YRF1-7 (Y' element ATP-dependent helicase protein 1 copy 7), Saccharomyces cerevisiae

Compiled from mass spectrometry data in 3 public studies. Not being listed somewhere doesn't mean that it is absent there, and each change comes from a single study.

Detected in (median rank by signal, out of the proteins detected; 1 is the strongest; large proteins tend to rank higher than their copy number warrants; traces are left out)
cultured cells	#2200 of 3800 (2 studies, 1800 to 2600)

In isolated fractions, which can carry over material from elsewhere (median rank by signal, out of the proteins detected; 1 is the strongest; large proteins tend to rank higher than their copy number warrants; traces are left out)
cultured cells, chromatin	#850 of 4000 (1 study)

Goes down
Zeocin vs untreated, in wild-type cells — chromatin fraction of alpha-factor G1-arrested Saccharomyces cerevisiae cells — 1.5× (n=3)